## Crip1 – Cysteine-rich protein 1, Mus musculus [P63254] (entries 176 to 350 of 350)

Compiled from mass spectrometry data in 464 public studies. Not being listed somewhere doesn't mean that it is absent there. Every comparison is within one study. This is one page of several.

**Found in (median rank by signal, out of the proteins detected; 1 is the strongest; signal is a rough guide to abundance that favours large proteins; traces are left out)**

- testis [rank 2100 of 6600 (6 studies, 540 to 4400)]
- gastric epithelial cells [rank 1700 of 4400 (1 study)]
- embryonic fibroblasts [rank 1700 of 4200 (9 studies, middle half 1200 to 3700)]
- primary myoblasts [rank 1900 of 5000 (2 studies, 1300 to 2600)]
- mammary xenograft tumor (Homo sapiens with Mus musculus) [rank 2500 of 8100 (1 study)]
- alveolar type 2 cells [rank 1700 of 3700 (1 study)]
- blood progenitor cells [rank 2600 of 8300 (1 study)]
- liver [rank 2200 of 5600 (41 studies, middle half 1600 to 3000)]
- cortical astrocytes [rank 2300 of 6500 (1 study)]
- EpH4 cells [rank 1200 of 1800 (1 study)]
- forebrain [rank 2500 of 7600 (1 study)]
- retina [rank 2400 of 6100 (2 studies, 660 to 4100)]
- MIN6 cells [rank 2900 of 8300 (1 study)]
- AML cells [rank 2400 of 5600 (1 study)]
- hippocampus [rank 2100 of 4400 (12 studies, middle half 1100 to 2600)]
- lung fibroblasts [rank 2700 of 7100 (1 study)]
- fibroblasts [rank 2900 of 7900 (1 study)]
- gastruloids [rank 2500 of 5500 (1 study)]
- cerebral cortex [rank 2700 of 6600 (7 studies, 600 to 5200)]
- cortico-hippocampal neurons [rank 2100 of 3800 (1 study)]
- prefrontal cortex [rank 2400 of 5100 (1 study)]
- brain [rank 2800 of 6700 (13 studies, middle half 2500 to 4000)]
- mesangial cells [rank 2100 of 3500 (1 study)]
- alveolar macrophages [rank 2400 of 4000 (1 study)]
- striatum [rank 3300 of 7200 (4 studies, 1300 to 5200)]
- pancreatic epithelial cells [rank 2900 of 5400 (1 study)]
- thalamus [rank 3700 of 8800 (1 study)]
- back skin [rank 2400 of 3600 (1 study)]
- colon epithelium (Mus musculus with Citrobacter rodentium) [rank 3400 of 6300 (1 study)]
- spinal cord macrophages [rank 4100 of 8400 (1 study)]
- LM3 cells [rank 3500 of 5800 (1 study)]
- mIMCD-3 cells [rank 3100 of 4700 (1 study)]
- corpus callosum [rank 3100 of 4500 (1 study)]
- LLC cells [rank 3800 of 5500 (1 study)]
- ML-1 cells [rank 4400 of 7000 (1 study)]

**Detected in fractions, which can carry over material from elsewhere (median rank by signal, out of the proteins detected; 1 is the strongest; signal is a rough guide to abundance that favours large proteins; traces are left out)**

- brain microvessels, microvascular fragments [rank 11 of 9100 (1 study)]
- RAW264.7 cells, phagosomes [rank 48 of 2800 (1 study)]
- lung, nuclear extract [rank 89 of 7400 (1 study)]
- tail tendon, soluble fraction [rank 130 of 2600 (1 study)]
- blood plasma, extracellular vesicles [rank 100 of 1500 (1 study)]
- blood serum, VLDL [rank 82 of 960 (1 study)]
- blood serum, LDL [rank 62 of 400 (1 study)]
- blood plasma, VLDL [rank 42 of 170 (1 study)]
- kidney, nuclear extract [rank 310 of 7200 (1 study)]
- tail tendon, high salt/SDS extract [rank 140 of 1100 (1 study)]
- lung, soluble fraction [rank 190 of 1900 (1 study)]
- gonadal white adipocytes, culture medium [rank 400 of 6900 (1 study)]
- bone marrow-derived macrophages, phagosomes [rank 230 of 2100 (1 study)]
- C2C12 cells, cytoplasm [rank 510 of 6900 (1 study)]
- cytotoxic T cells, culture medium [rank 200 of 1000 (1 study)]
- lung, insoluble fraction [rank 300 of 2000 (1 study)]
- iKras PDAC cells, OOPS organic phase [rank 460 of 2600 (1 study)]
- bone marrow-derived macrophages, culture medium [rank 350 of 1200 (1 study)]
- liver, nuclear extract [rank 1000 of 6500 (1 study)]
- bone marrow, membranes [rank 1900 of 8500 (1 study)]

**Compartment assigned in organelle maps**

- cytoplasm [liver]

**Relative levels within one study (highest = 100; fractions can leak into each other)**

- glomerular endothelial cells 100, mesangial cells 32
- thymus 100, spleen 88, lung 63
- cultured microglia 100, microglia 61
- liver 100, kidney 91, brain 49
- paw skin 100, sciatic nerve 42, dorsal root ganglion 20

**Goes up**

- trametinib plus nintedanib (3 days) vs untreated, in secreted proteins in concentrated culture supernatant of mouse 9091 pancreatic cancer cells: 4.2× (n=3)
- trametinib plus nintedanib (7 days) vs untreated, in secreted proteins in concentrated culture supernatant of mouse 9091 pancreatic cancer cells: 3.5× (n=3)
- Eif4a1 knockout vs wild type, in splenic B cells from Cd23-cre mice activated for 24 h on CD40L-expressing feeder cells with IL-4: 1.6× (n=3)
- Myc knockout vs control, in splenic follicular B cells from mice, sorted and activated in culture with anti-IgM and IL-4 for 24 h: 1.5× (n=3)
- rapamycin vs no rapamycin, both with anti-IgM + anti-CD40 + IL-4, in primary B cells from mouse lymph nodes, activated in culture: 1.6× (n=3)
- MYCi361 vs untreated, both activated, in primary B cells from mouse lymph nodes: 1.9× (n=3)
- leukemia with heterozygous mutant IL7R vs control pro/pre-B cells, in sorted CD45-intermediate B220-intermediate IgM-negative pro- and pre-B cell precursors from bone marrow of mice: 1.7× (n=3)
- 4 weeks vs 1 week of age, in brain of C57BL/6J mice: 1.9× (n=9)
- high-fat diet vs normal chow diet, in interscapular brown adipose tissue of mice: 1.7× (n=4)
- Tmed10 knockout vs non-targeting control sgRNA, in anti-CD3-activated CD8 T cells from spleens of OT-I/Cas9 mice, expanded in culture: 1.6× (n=6)
- lysolecithin lesion at 7 dpi vs no injection, in corpus callosum of mice: 2.5× (n=4)
- lysolecithin lesion at 14 dpi vs no injection, in corpus callosum of mice: 2.4× (n=5)
- Yamanaka factor induction (i4F-NES) vs control, in cortex of E15.5 mouse embryos: 13× (n=4)
- Klhl13 and Dusp9 heterozygous deletion vs XX wild type, in female 1.8 XX mouse embryonic stem cells: 2.6× (n=6)
- Ctu1 knockout vs control, both DMSO, in mouse EPP2 pancreatic cancer cells with doxycycline-induced Cas9: 1.7× (n=5)
- Elp3 knockout vs control, both DMSO, in mouse EPP2 pancreatic cancer cells with doxycycline-induced Cas9: 1.9× (n=5)
- Ctu1 knockout vs control, both with 50 nM rapamycin, in mouse EPP2 pancreatic cancer cells with doxycycline-induced Cas9: 1.8× (n=5)
- Elp3 knockout vs control, both with 50 nM rapamycin, in mouse EPP2 pancreatic cancer cells with doxycycline-induced Cas9: 1.6× (n=5)
- 50 nM rapamycin (40 h) vs DMSO in Ctu1 knockout cells, in mouse EPP2 pancreatic cancer cells with doxycycline-induced Cas9: 1.7× (n=5)
- Bud23 knockout (Mck-Cre) vs Cre-negative littermate control, in hearts of 26-day-old Bud23 fl/fl mice: 2.4× (n=3)
- heterozygous Chchd10 mutant knock-in vs wild type, in heart tissue of mice: 2.2× (n=4)
- AAV wild-type Rbm20 vs PBS, in wild-type mice, in hearts of mice: 1.7× (n=4)
- differentiated enterocyte-like state (Wnt inhibition with IWP-2) vs crypt-like state (Wnt stimulation with CHIR99021), in mini-gut organoids grown from mouse Lgr5+ intestinal stem cells in Matrigel: 3.8× (n=3)
- differentiated (Wnt inhibition, IWP-2) vs crypt-like (Wnt stimulation, CHIR99021), in mini-gut organoids grown in Matrigel from mouse Lgr5+ intestinal stem cells: 3.7× (n=3)
- 4-OHT-induced Cdk8 deletion (Cdk8/19 knockout) vs ethanol vehicle, in small intestinal organoids from VillinCreER T2 Cdk8 flox/flox Cdk19 knockout mice: 1.6× (n=3)
- unilateral ureteral obstruction vs sham operation, in kidney of adult mice: quantified only in UUO (n=5)
- liver-specific Uox knockout vs control, in kidney of mice with hepatocyte-specific Uox deletion and control mice: 1.8× (n=6)
- high-fat diet, L-NAME and chronic hypoxia vs standard chow diet, in left ventricle of adult mice: 2× (n=5)
- AML1-ETO-driven vs MLL-AF9-driven leukemia, in leukemia stem cell-enriched GFP+Kit+ bone marrow cells from mice transplanted with LSK cells transduced with an oncogene: 13× (n=4)
- CCl4 vs olive oil control, in liver of male C57BL/6 mice: 2.2× (n=3)
- hepatocyte Tsc1 knockout with RagA GTP vs wild type, in livers of adult female mice after 24 h fasting: 2.5× (n=4)
- advanced NASH (fibrotic) vs normal, in liver of mice: 2.3× (n=8)
- fast food-mimicking diet vs low-fat diet, both housed at 22 °C for 24 weeks, in liver of adult female mice: 2× (n=6)
- fast food-mimicking diet vs low-fat diet, both at 22 °C for 24 weeks, in liver of adult male mice: 2.8× (n=6)
- 32 °C vs 37 °C, both in 350 mOsm/l medium, in quiescent primary lung fibroblasts from mice, grown to confluence in culture: 2.5× (n=2)
- IgE and IL-4 vs untreated, in cultured primary mouse mast cells: 1.5× (n=4)
- IgE and IL-33 vs untreated, in cultured primary mouse mast cells: 2.8× (n=4)
- IL-4 and IL-33 vs untreated, in cultured primary mouse mast cells: 2.7× (n=4)
- IgE, IL-4 and IL-33 vs untreated, in cultured primary mouse mast cells: 3.2× (n=4)
- GCN2iB vs DMSO, in normal arginine medium, in mouse MBEC4 brain microvascular endothelial cells: 1.5× (n=3)
- Ndufs4 knockout vs non-targeting control, in allograft tumors of mouse melanoma cells grown in C57BL/6 mice: 2.3× (n=4)
- APP NL-G-F knock-in vs wild type, 6 months old, in CD11b-positive microglia isolated from cerebrum of mice: 2.7× (n=3)
- APP NL-G-F knock-in vs wild type, 12 months old, in CD11b-positive microglia isolated from cerebrum of mice: 4.7× (n=3)
- Mettl9 knockout vs wild type, in neural stem cells differentiated in culture from mouse E14 embryonic stem cells: 2.1× (n=3)
- chronic hypoxia vs standard chow diet (normoxia), in right ventricle of adult mice: 2.3× (n=4)
- 14-week-old vs 4-week-old females, in sciatic nerve of C57BL/6J mice: 1.6× (n=3)
- 4 weeks vs 1 week of age, in spleen of C57BL/6J mice: 2.3× (n=10)
- NHWD870 (4 mg/kg, 3 weeks) vs untreated, in testis of six-week-old male C57 mice: 1.6× (n=3)
- HDAC1 knockout vs wild type, under classical Th2 polarisation, in in vitro polarised CD4+ T cells from spleen and lymph nodes of mice: 2.5× (n=4)
- proximal tubule megalin deletion vs Cre-negative control, before cardiac arrest and CPR, in 24 h urine collections from adult LRP2(fl/fl);apoE-Cre mice: 37× (n=2)

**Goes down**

- LPS + IL-4 stimulation vs naive, in primary B cells from mouse lymph nodes, activated in culture: 2.2× (n=3)
- activated vs naive, in primary B cells from mouse lymph nodes: 2.3× (n=3)
- LPS and IL-4 (24 h) vs naive, in CD19+ B cells sorted from lymph nodes of adult C57BL/6 mice: 2× (n=3)
- anti-CD40 + IL-4 (40 h) vs naive, in B cells purified from lymph nodes of adult C57BL/6 mice: 3.8× (n=3)
- anti-IgM (40 h) vs naive, in B cells purified from lymph nodes of adult C57BL/6 mice: 3.6× (n=3)
- anti-IgM + anti-CD40 (40 h) vs naive, in B cells purified from lymph nodes of adult C57BL/6 mice: 5.8× (n=3)
- anti-IgM + anti-CD40 + IL-4 (40 h) vs naive, in B cells purified from lymph nodes of adult C57BL/6 mice: 6.6× (n=3)
- anti-IgM + IL-4 (40 h) vs naive, in B cells purified from lymph nodes of adult C57BL/6 mice: 4.8× (n=3)
- 12 days after Trypanosoma brucei brucei infection vs before infection, in control Black mice, in blood plasma of C57BL/6 (Black) mice: 2× (n=3)
- methyl beta-cyclodextrin (6 h) vs vehicle, in membrane fraction of bone marrow cells from INR leukemic mice cultured ex vivo: 1.9× (n=3)
- chronic inflammation vs control, in CD11b-low precursors, in Ly6C-high CD11b-low monocytes (homeostatic osteoclast precursors) sorted from bone marrow of mice: 1.6× (n=4)
- AICAR (0.5 mM, 6 h) vs untreated, in conditioned serum-free medium of differentiated C2C12 myotubes: 3.1× (n=5)
- CD3/CD28 activation for 24 h vs non-stimulated, empty vector, in primary CD4+ T cells from mice transduced with an empty vector: 1.8× (n=4)
- CD3/CD28 activation for 48 h vs non-stimulated, empty vector, in primary CD4+ T cells from mice transduced with an empty vector: 2.6× (n=4)
- CD3/CD28 stimulation for 48 h vs not stimulated, Foxk1 knockout, in CD8+ T cells from wild-type mice: 4× (n=4)
- A30P alpha-synuclein transgenic vs wild type, at 18 months of age, in cerebrospinal fluid of mice: 3.9× (n=6)
- 18 months vs 3 months of age, A30P transgenic, in cerebrospinal fluid of mice: 2.4× (n=6)
- DSS colitis vs untreated, in FFPE colon tissue of mice: 2.6× (n=3)
- Citrobacter rodentium infection (14 days) vs uninfected, in epithelial Dhps-deleted mice, in isolated colonic epithelial cells of mice: 1.9× (n=3)
- wild-type C. rodentium-attached cells (6 dpi) vs uninfected, in EpCAM+ colonic epithelial cells sorted from distal colon of C57BL/6 mice: 11× (n=3)
- CRM12 C. rodentium-attached cells (6 dpi) vs uninfected, in EpCAM+ colonic epithelial cells sorted from distal colon of C57BL/6 mice: 7.2× (n=3)
- C. rodentium-attached vs non-attached cells, CRM12 infection at 6 dpi, in EpCAM+ colonic epithelial cells sorted from distal colon of C57BL/6 mice: 1.7× (n=3)
- Usp30 knockout vs wild type, both restimulated with anti-CD3 for 4.5 h, in in vitro activated cytotoxic T lymphocytes from mouse, maintained in IL-2: 1.7× (n=4)
- Usp30 knockout vs wild type, both restimulated with anti-CD3 for 4.5 h plus cycloheximide, in in vitro activated cytotoxic T lymphocytes from mouse, maintained in IL-2: 1.7× (n=4)
- treated vs untreated, in distal colon of mice: 1.5× (n=8)
- Clpp knockout vs control, both with non-targeting siRNA, in immortalized mouse embryonic fibroblasts: quantified only in control (n=3)
- Clpp knockout plus Lonp1 knockdown vs control, in immortalized mouse embryonic fibroblasts: quantified only in control (n=3)
- serum/LIF steady state vs 2iL ground state, in mouse E14Tg2a embryonic stem cells: 4.5× (n=3)
- epiblast-like stem cells (72 h) vs 2iL ground state, in mouse E14Tg2a embryonic stem cells: 1.6× (n=3)
- 2iL to serum/LIF for 1 day vs 2iL, in mouse E14Tg2a embryonic stem cells: 6.7× (n=3)
- 2iL to serum/LIF for 3 days vs 2iL, in mouse E14Tg2a embryonic stem cells: 4.6× (n=3)
- 2iL to serum/LIF for 7 days vs 2iL, in mouse E14Tg2a embryonic stem cells: 2.7× (n=3)
- 120 h vs 0 h, in mouse embryonic stem cell-derived gastruloids: 14× (n=3)
- 72 h vs 0 h, in mouse embryonic stem cell-derived gastruloids: 3× (n=3)
- 96 h vs 0 h, in mouse embryonic stem cell-derived gastruloids: 10× (n=3)
- wild-type Citrobacter rodentium infection vs uninfected, in intestinal epithelial cells isolated from the colon of mice: 1.7× (n=2)
- NPLC0393 vs no NPLC0393, both with CCl4, in liver of male C57BL/6 mice: 1.6× (n=3)
- 4 weeks vs 1 week of age, in liver of C57BL/6J mice: 1.9× (n=10)
- osmotic stress (sucrose 450 mosm/L, 24 h) vs control medium, both mock transfected, in mouse embryonic fibroblast (MEF) cells: 3.9× (n=5)
- osmotic stress (sucrose 450 mosm/L, 24 h) vs control medium, both Bpgm knockdown, in mouse embryonic fibroblast (MEF) cells: 2.8× (n=5)
- 24 h activation with anti-CD3/CD28 vs resting, young mice, in naive CD4+ T cells purified from spleens of mice: 2.9× (n=3)
- 24 h 2D culture of primary hepatocytes vs whole liver, in primary hepatocytes isolated from liver of adult male C57BL/6NTac mice and 2D-cultured vs liver of adult male C57BL/6NTac mice: quantified only in Liver (n=8)
- LPS vs untreated, in ROSA control knockout cells, in RAW264.7-Dox-Cas9 mouse macrophage cells with Cas9 induced by doxycycline: 2.2× (n=3)
- imiquimod with vehicle gel vs vehicle gel only, in back skin of adult mice: 1.7× (n=6)
- activated (CD11a-positive) vs control (CD11a-negative) CD4+ T cells, in P2rx7 knockout mice, in flow-sorted splenic CD4+ T cells from Plasmodium chabaudi-infected mice at day 6 of infection: 1.6× (n=3)
- exercise training vs sedentary, in triceps muscle of mice: 1.8× (n=5)

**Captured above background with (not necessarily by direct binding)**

- TMEM192-3xHA anti-HA LysoIP vs untagged background, cells expressing human APOE3, in anti-HA lysosome immunoprecipitates from mouse Neuro-2a neuroblastoma cells: 13× (n=3)
- EED pull-down from wild-type vs Eed knockout cells, in anti-EED pull-downs from mouse trophoblast stem cells: quantified only in wild type (n=3)

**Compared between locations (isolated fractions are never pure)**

- isolated brain endothelial cells vs full brain tissue, in Mus musculus: 16× higher (n=4)
- distal vs proximal colon epithelium, in Mus musculus: 1.6× higher (n=4)
- dorsal spinal cord vs dorsal root ganglia, in Mus musculus: quantified only in DRG (n=6)
- kidney vs brain, in Mus musculus: 1.8× higher (n=2)
- kidney vs liver, ZT4, in Mus musculus nuclear extract: 3.8× higher (n=3)
- kidney vs liver, ZT7, in Mus musculus nuclear extract: 1.7× higher (n=3)
- liver vs brain, in Mus musculus: 2× higher (n=2)
- lung vs kidney, in Mus musculus: quantified only in lung (n=3)
- lung vs liver, ZT7, in Mus musculus nuclear extract: 6.3× higher (n=3)
- lung vs liver, ZT10, in Mus musculus nuclear extract: 5.3× higher (n=3)
- mesangial cells vs endothelial cells, in Mus musculus: 3.1× lower (n=5)
- sorted mast cells vs total peritoneal exudate cells, in Mus musculus: 7.8× lower (n=6)
- podocytes vs endothelial cells, in Mus musculus: 19× lower (n=5)
- preCFU-E vs preMegE, both wild type, in Mus musculus: 1.9× lower (n=3)
- TIS vs parental cell lysate, in Mus musculus T-cell blasts: 2.3× higher (n=3)
- TIS vs parental cell lysate, in Mus musculus T-cell blasts: 4.6× higher (n=3)